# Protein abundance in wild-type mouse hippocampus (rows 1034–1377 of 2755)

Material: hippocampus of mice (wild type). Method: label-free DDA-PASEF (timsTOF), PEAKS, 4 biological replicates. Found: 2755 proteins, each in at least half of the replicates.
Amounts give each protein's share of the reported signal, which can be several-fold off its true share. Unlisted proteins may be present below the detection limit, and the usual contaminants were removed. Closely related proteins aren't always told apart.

gene,description,share (ppm)
Rab21,Ras-related protein Rab-21,81
Kif5b,Kinesin-1 heavy chain,81
Calb1,Calbindin,81
Kbtbd11,Kelch repeat and BTB domain-containing protein 11,81
Apoo,MICOS complex subunit Mic26,81
Ppp5c,Serine/threonine-protein phosphatase 5,81
Eif3a,Eukaryotic translation initiation factor 3 subunit A,81
Prkar2a,cAMP-dependent protein kinase type II-alpha regulatory subunit,80
Prkacb,cAMP-dependent protein kinase catalytic subunit beta,80
Ptprs,Receptor-type tyrosine-protein phosphatase S,79
Txnl1,Thioredoxin-like protein 1,79
Psmd1,26S proteasome non-ATPase regulatory subunit 1,79
Scai,Protein SCAI,79
Psmd5,26S proteasome non-ATPase regulatory subunit 5,78
Cab39,Calcium-binding protein 39,78
Arf6,ADP-ribosylation factor 6,78
Elob,Elongin-B,78
Gad1,Glutamate decarboxylase 1,78
Rab5b,Ras-related protein Rab-5B,78
Gng12,Guanine nucleotide-binding protein G(I)/G(S)/G(O) subunit gamma-12,77
Kif2b,Kinesin-like protein KIF2B,77
Pak1,Serine/threonine-protein kinase PAK 1,77
Hacd3,Very-long-chain (3R)-3-hydroxyacyl-CoA dehydratase 3,77
Cops8,COP9 signalosome complex subunit 8,76
Snrpd3,Small nuclear ribonucleoprotein Sm D3,76
Tspan7,Tetraspanin-7,76
Cspg5,Chondroitin sulfate proteoglycan 5,75
Gng7,Guanine nucleotide-binding protein G(I)/G(S)/G(O) subunit gamma-7,75
Rpn2,Dolichyl-diphosphooligosaccharide--protein glycosyltransferase subunit 2,75
Rab18,Ras-related protein Rab-18,75
Plxna4,Plexin-A4,75
Prkcsh,Glucosidase 2 subunit beta,74
Twf1,Twinfilin-1,74
Cops7a,COP9 signalosome complex subunit 7a,74
Snx3,Sorting nexin-3,74
Glrx5,"Glutaredoxin-related protein 5, mitochondrial",74
Naxe,NAD(P)H-hydrate epimerase,74
Mtx2,Metaxin-2,73
Tardbp,TAR DNA-binding protein 43,73
Ap1m1,AP-1 complex subunit mu-1,73
Tpm1,Tropomyosin alpha-1 chain,73
Git1,ARF GTPase-activating protein GIT1,73
Camk1d,Calcium/calmodulin-dependent protein kinase type 1D,73
Ank3,Ankyrin-3,73
Mpi,Mannose-6-phosphate isomerase,72
Mycbp2,E3 ubiquitin-protein ligase MYCBP2,72
Acot13,Acyl-coenzyme A thioesterase 13,72
Adss2,Adenylosuccinate synthetase isozyme 2,72
Srsf7,Serine/arginine-rich splicing factor 7,72
Abi2,Abl interactor 2,72
Pa2g4,Proliferation-associated protein 2G4,72
Trim3,Tripartite motif-containing protein 3,71
Shank2,SH3 and multiple ankyrin repeat domains protein 2,71
Ruvbl1,RuvB-like 1,71
Gna13,Guanine nucleotide-binding protein subunit alpha-13,71
Slc7a5,Large neutral amino acids transporter small subunit 1,71
Lancl1,Glutathione S-transferase LANCL1,71
Ppa2,"Inorganic pyrophosphatase 2, mitochondrial",71
Erlin2,Erlin-2,70
Aldh1a1,Aldehyde dehydrogenase 1A1,70
Pgam5,"Serine/threonine-protein phosphatase PGAM5, mitochondrial",70
Tpm3,Tropomyosin alpha-3 chain,70
Hsd17b10,3-hydroxyacyl-CoA dehydrogenase type-2,69
Blmh,Bleomycin hydrolase,69
Eif3c,Eukaryotic translation initiation factor 3 subunit C,69
Gng4,Guanine nucleotide-binding protein G(I)/G(S)/G(O) subunit gamma-4,69
Rpl34,Large ribosomal subunit protein eL34,69
Nudc,Nuclear migration protein nudC,68
Myadm,Myeloid-associated differentiation marker,68
Rpl10,Large ribosomal subunit protein uL16,68
Klc1,Kinesin light chain 1,68
Mtnd5,NADH-ubiquinone oxidoreductase chain 5,68
Rac3,Ras-related C3 botulinum toxin substrate 3,67
Vars1,Valine--tRNA ligase,67
Sccpdh,Saccharopine dehydrogenase-like oxidoreductase,67
Adam23,Disintegrin and metalloproteinase domain-containing protein 23,67
Psmd7,26S proteasome non-ATPase regulatory subunit 7,67
Plpbp,Pyridoxal phosphate homeostasis protein,67
Rps29,Small ribosomal subunit protein uS14,67
Hspa1a,Heat shock 70 kDa protein 1A,66
Slc4a10,Sodium-driven chloride bicarbonate exchanger,66
Gps1,COP9 signalosome complex subunit 1,66
Hnrnpf,Heterogeneous nuclear ribonucleoprotein F,66
Caprin1,Caprin-1,66
Atox1,Copper transport protein ATOX1,66
Erp44,Endoplasmic reticulum resident protein 44,66
Alg2,"Alpha-1,3/1,6-mannosyltransferase ALG2",66
Xpo1,Exportin-1,66
Hdhd2,Haloacid dehalogenase-like hydrolase domain-containing protein 2,66
Tbc1d24,TBC1 domain family member 24,65
Ufm1,Ubiquitin-fold modifier 1,65
Nceh1,Neutral cholesterol ester hydrolase 1,65
Mt3,Metallothionein-3,65
Iqgap2,Ras GTPase-activating-like protein IQGAP2,65
Lingo1,Leucine-rich repeat and immunoglobulin-like domain-containing nogo receptor-interacting protein 1,65
Nefh,Neurofilament heavy polypeptide,65
Cenpv,Centromere protein V,65
Dnaja1,DnaJ homolog subfamily A member 1,65
Strn,Striatin,65
Faah,Fatty-acid amide hydrolase 1,65
Fkbp2,Peptidyl-prolyl cis-trans isomerase FKBP2,64
Acadvl,"Very long-chain specific acyl-CoA dehydrogenase, mitochondrial",64
Vps29,Vacuolar protein sorting-associated protein 29,64
Hsd17b12,Very-long-chain 3-oxoacyl-CoA reductase,64
Praf2,PRA1 family protein 2,64
Ap1g1,AP-1 complex subunit gamma-1,64
Sbf1,Myotubularin-related protein 5,64
Cyb5b,Cytochrome b5 type B,64
Dpp3,Dipeptidyl peptidase 3,64
Macroh2a1,Core histone macro-H2A.1,64
Wdr37,WD repeat-containing protein 37,64
Ddost,Dolichyl-diphosphooligosaccharide--protein glycosyltransferase 48 kDa subunit,64
Pdcd6ip,Programmed cell death 6-interacting protein,63
Ppp1cb,Serine/threonine-protein phosphatase PP1-beta catalytic subunit,63
Hgs,Hepatocyte growth factor-regulated tyrosine kinase substrate,63
Chmp4b,Charged multivesicular body protein 4b,63
Ckap5,Cytoskeleton-associated protein 5,63
Arf4,ADP-ribosylation factor 4,63
Ppp1ca,Serine/threonine-protein phosphatase PP1-alpha catalytic subunit,62
Rras2,Ras-related protein R-Ras2,62
Nipsnap3b,Protein NipSnap homolog 3B,62
Cyria,CYFIP-related Rac1 interactor A,62
Glrx3,Glutaredoxin-3,62
Me3,"NADP-dependent malic enzyme, mitochondrial",62
Nutf2,Nuclear transport factor 2,62
Dynll2,"Dynein light chain 2, cytoplasmic",62
Cbx3,Chromobox protein homolog 3,62
Grm5,Metabotropic glutamate receptor 5,62
Rps13,Small ribosomal subunit protein uS15,62
Tmem35a,Novel acetylcholine receptor chaperone,62
Dnpep,Aspartyl aminopeptidase,62
Slc7a14,Solute carrier family 7 member 14,61
Cstb,Cystatin-B,61
Cask,Peripheral plasma membrane protein CASK,61
Eea1,Early endosome antigen 1,61
Fbxo41,F-box only protein 41,61
Ssb,Lupus La protein homolog,61
Nt5c,"5'(3')-deoxyribonucleotidase, cytosolic type",61
Rpl13a,Large ribosomal subunit protein uL13,61
Gmps,GMP synthase [glutamine-hydrolyzing],61
Ehd1,EH domain-containing protein 1,61
Mat2a,S-adenosylmethionine synthase isoform type-2,61
Mydgf,Myeloid-derived growth factor,61
Rock1,Rho-associated protein kinase 1,60
Vipas39,Spermatogenesis-defective protein 39 homolog,60
Vps26a,Vacuolar protein sorting-associated protein 26A,60
Snx27,Sorting nexin-27,60
Nebl,LIM zinc-binding domain-containing Nebulette,60
Stxbp5,Syntaxin-binding protein 5,60
Tmem33,Transmembrane protein 33,60
Por,NADPH--cytochrome P450 reductase,59
Ptpn11,Tyrosine-protein phosphatase non-receptor type 11,59
Eps15l1,Epidermal growth factor receptor substrate 15-like 1,59
Stxbp5l,Syntaxin-binding protein 5-like,59
Picalm,Phosphatidylinositol-binding clathrin assembly protein,59
Psmc4,26S proteasome regulatory subunit 6B,59
Acp1,Low molecular weight phosphotyrosine protein phosphatase,59
Gsta4,Glutathione S-transferase A4,58
Tars1,"Threonine--tRNA ligase 1, cytoplasmic",58
Tsc22d1,TSC22 domain family protein 1,58
Coro1b,Coronin-1B,58
Psmc5,26S proteasome regulatory subunit 8,58
Atp2b4,Plasma membrane calcium-transporting ATPase 4,58
Abhd12,Lysophosphatidylserine lipase ABHD12,58
Mink1,Misshapen-like kinase 1,58
Dlgap1,Disks large-associated protein 1,58
Tmem65,Transmembrane protein 65,57
Actr1b,Beta-centractin,57
Hibch,"3-hydroxyisobutyryl-CoA hydrolase, mitochondrial",57
Wipf3,WAS/WASL-interacting protein family member 3,57
Hnrnpll,Heterogeneous nuclear ribonucleoprotein L-like,57
Pspc1,Paraspeckle component 1,57
Agap3,"Arf-GAP with GTPase, ANK repeat and PH domain-containing protein 3",57
Akr7a2,Aflatoxin B1 aldehyde reductase member 2,57
Arf3,ADP-ribosylation factor 3,57
Pfdn2,Prefoldin subunit 2,57
Trap1,"Heat shock protein 75 kDa, mitochondrial",57
Sri,Sorcin,57
Cdh2,Cadherin-2,57
Kgd4,Alpha-ketoglutarate dehydrogenase component 4,57
Septin9,Septin-9,57
Rdx,Radixin,57
Pi4ka,Phosphatidylinositol 4-kinase alpha,57
Timm10,Mitochondrial import inner membrane translocase subunit Tim10,57
Rpl23,Large ribosomal subunit protein uL14,56
Eif4e,Eukaryotic translation initiation factor 4E,56
Eif3b,Eukaryotic translation initiation factor 3 subunit B,56
Endod1,Endonuclease domain-containing 1 protein,56
Prmt1,Protein arginine N-methyltransferase 1,56
Ruvbl2,RuvB-like 2,56
Vbp1,Prefoldin subunit 3,56
Ermn,Ermin,55
Vgf,Neurosecretory protein VGF,55
Rida,2-iminobutanoate/2-iminopropanoate deaminase,55
Bcat1,"Branched-chain-amino-acid aminotransferase, cytosolic",55
H2ac4,Histone H2A type 1-B,55
Ppp6c,Serine/threonine-protein phosphatase 6 catalytic subunit,55
Srgap3,SLIT-ROBO Rho GTPase-activating protein 3,55
Wbp2,WW domain-binding protein 2,54
Plcxd3,PI-PLC X domain-containing protein 3,54
Rpl37a,Large ribosomal subunit protein eL43,54
Dctn4,Dynactin subunit 4,54
Pcyox1,Prenylcysteine oxidase 1,54
Clip2,CAP-Gly domain-containing linker protein 2,53
Ptbp2,Polypyrimidine tract-binding protein 2,53
Ktn1,Kinectin,53
Gcsh,"Glycine cleavage system H protein, mitochondrial",53
Tagln,Transgelin,53
Cse1l,Exportin-2,53
Hnrnpdl,Heterogeneous nuclear ribonucleoprotein D-like,53
Ppp1r1a,Protein phosphatase 1 regulatory subunit 1A,53
Eif2s1,Eukaryotic translation initiation factor 2 subunit 1,53
Rraga,Ras-related GTP-binding protein A,53
Cnbp,CCHC-type zinc finger nucleic acid binding protein,53
Stx12,Syntaxin-12,53
Dynll1,"Dynein light chain 1, cytoplasmic",53
S100a13,Protein S100-A13,53
Pde1b,"Dual specificity calcium/calmodulin-dependent 3',5'-cyclic nucleotide phosphodiesterase 1B",53
H2ac20,Histone H2A type 2-C,53
Eif3l,Eukaryotic translation initiation factor 3 subunit L,53
Mtnd4,NADH-ubiquinone oxidoreductase chain 4,53
Gsk3a,Glycogen synthase kinase-3 alpha,53
Pgp,Glycerol-3-phosphate phosphatase,53
Timm44,Mitochondrial import inner membrane translocase subunit TIM44,53
Arhgap26,Rho GTPase-activating protein 26,53
Rpl8,Large ribosomal subunit protein uL2,53
H2az1,Histone H2A.Z,53
Grin2b,"Glutamate receptor ionotropic, NMDA 2B",53
Sugt1,Protein SGT1 homolog,52
Tomm40,Mitochondrial import receptor subunit TOM40 homolog,52
Rps20,Small ribosomal subunit protein uS10,52
Dgkg,Diacylglycerol kinase gamma,52
Ncs1,Neuronal calcium sensor 1,52
Dync1i1,Cytoplasmic dynein 1 intermediate chain 1,52
Psmb7,Proteasome subunit beta type-7,52
Mcu,"Calcium uniporter protein, mitochondrial",52
Ddx17,Probable ATP-dependent RNA helicase DDX17,52
Hsd17b4,Peroxisomal multifunctional enzyme type 2,52
Serpinb6,Serpin B6,52
Lrrc57,Leucine-rich repeat-containing protein 57,52
Tomm20,Mitochondrial import receptor subunit TOM20 homolog,52
Cat,Catalase,51
RTRAF,"RNA transcription, translation and transport factor protein",51
Ube2k,Ubiquitin-conjugating enzyme E2 K,51
Arhgap39,Rho GTPase-activating protein 39,51
Tomm22,Mitochondrial import receptor subunit TOM22 homolog,51
Dpp10,Inactive dipeptidyl peptidase 10,51
Itpa,Inosine triphosphate pyrophosphatase,51
Paip1,Polyadenylate-binding protein-interacting protein 1,51
Scamp3,Secretory carrier-associated membrane protein 3,51
Pls3,Plastin-3,51
Ddx6,Probable ATP-dependent RNA helicase DDX6,50
Rap1b,Ras-related protein Rap-1b,50
Stk39,STE20/SPS1-related proline-alanine-rich protein kinase,50
Nap1l1,Nucleosome assembly protein 1-like 1,50
Usp14,Ubiquitin carboxyl-terminal hydrolase 14,50
Ptgds,Prostaglandin-H2 D-isomerase,50
Epb41l2,Band 4.1-like protein 2,50
Akap5,A-kinase anchor protein 5,50
Rnh1,Ribonuclease inhibitor,50
Osbpl1a,Oxysterol-binding protein-related protein 1,50
Mccc2,"Methylcrotonoyl-CoA carboxylase beta chain, mitochondrial",50
Cds2,Phosphatidate cytidylyltransferase 2,50
Sh3gl1,Endophilin-A2,50
Syt7,Synaptotagmin-7,50
Nfu1,"NFU1 iron-sulfur cluster scaffold homolog, mitochondrial",49
Tpd52l2,Tumor protein D54,49
Fkbp4,Peptidyl-prolyl cis-trans isomerase FKBP4,49
Man2c1,Alpha-mannosidase 2C1,49
Dclk2,Serine/threonine-protein kinase DCLK2,49
Ptma,Prothymosin alpha,49
Csnk2b,Casein kinase II subunit beta,49
Nap1l4,Nucleosome assembly protein 1-like 4,49
Ablim2,Actin-binding LIM protein 2,49
G6pdx,Glucose-6-phosphate 1-dehydrogenase X,49
Capn2,Calpain-2 catalytic subunit,49
Fxyd6,FXYD domain-containing ion transport regulator 6,49
Ppm1h,Protein phosphatase 1H,49
Phpt1,14 kDa phosphohistidine phosphatase,49
Cops6,COP9 signalosome complex subunit 6,49
Flot2,Flotillin-2,49
Copb2,Coatomer subunit beta',48
Mrpl12,Large ribosomal subunit protein bL12m,48
Exog,"Nuclease EXOG, mitochondrial",48
Slc16a1,Monocarboxylate transporter 1,48
Uba5,Ubiquitin-like modifier-activating enzyme 5,48
Eif3f,Eukaryotic translation initiation factor 3 subunit F,48
Snrnp70,U1 small nuclear ribonucleoprotein 70 kDa,48
Chl1,Neural cell adhesion molecule L1-like protein,48
Astn1,Astrotactin-1,48
Arcn1,Coatomer subunit delta,48
Khdrbs1,"KH domain-containing, RNA-binding, signal transduction-associated protein 1",48
Acadm,"Medium-chain specific acyl-CoA dehydrogenase, mitochondrial",47
Cops3,COP9 signalosome complex subunit 3,47
Rgs14,Regulator of G-protein signaling 14,47
Lrrc59,Leucine-rich repeat-containing protein 59,47
Psmc6,26S proteasome regulatory subunit 10B,47
Cnksr2,Connector enhancer of kinase suppressor of ras 2,47
Gpr37l1,G-protein coupled receptor 37-like 1,47
Adam22,Disintegrin and metalloproteinase domain-containing protein 22,47
Pakap,PALM2-AKAP2 fusion protein,47
Srsf2,Serine/arginine-rich splicing factor 2,47
Ewsr1,RNA-binding protein EWS,47
Rap2b,Ras-related protein Rap-2b,47
Etf1,Eukaryotic peptide chain release factor subunit 1,47
Khdrbs3,"KH domain-containing, RNA-binding, signal transduction-associated protein 3",46
Ppp2r1b,Serine/threonine-protein phosphatase 2A 65 kDa regulatory subunit A beta isoform,46
Sult4a1,Sulfotransferase 4A1,46
Tmed10,Transmembrane emp24 domain-containing protein 10,46
Gpc1,Glypican-1,46
Gsr,"Glutathione reductase, mitochondrial",46
Abhd14b,Putative protein-lysine deacylase ABHD14B,46
Fsd1,Fibronectin type III and SPRY domain-containing protein 1,46
Arfip2,Arfaptin-2,46
Tfrc,Transferrin receptor protein 1,46
Hepacam,Hepatic and glial cell adhesion molecule,46
Elavl3,ELAV-like protein 3,46
Nedd8,Ubiquitin-like protein NEDD8,46
Sec23a,Protein transport protein Sec23A,46
Cd82,CD82 antigen,45
Cpne7,Copine-7,45
Erc2,ERC protein 2,45
Mpc1,Mitochondrial pyruvate carrier 1,45
Inpp1,Inositol polyphosphate 1-phosphatase,45
Prpf19,Pre-mRNA-processing factor 19,45
Ctnnd2,Catenin delta-2,45
Gna11,Guanine nucleotide-binding protein subunit alpha-11,45
Hibadh,"3-hydroxyisobutyrate dehydrogenase, mitochondrial",45
Prxl2b,Prostamide/prostaglandin F synthase,45
Elmo2,Engulfment and cell motility protein 2,45
Aimp1,Aminoacyl tRNA synthase complex-interacting multifunctional protein 1,45
Epm2aip1,EPM2A-interacting protein 1,45
Mars1,"Methionine--tRNA ligase, cytoplasmic",45
Enoph1,Enolase-phosphatase E1,44
Camk4,Calcium/calmodulin-dependent protein kinase type IV,44
Hadh,"Hydroxyacyl-coenzyme A dehydrogenase, mitochondrial",44
Serbp1,SERPINE1 mRNA-binding protein 1,44
Denr,Density-regulated protein,44
Snx12,Sorting nexin-12,43
Psme1,Proteasome activator complex subunit 1,43
C3,Complement C3,43
Arl8b,ADP-ribosylation factor-like protein 8B,43
Sgta,Small glutamine-rich tetratricopeptide repeat-containing protein alpha,43
Lrpap1,Alpha-2-macroglobulin receptor-associated protein,43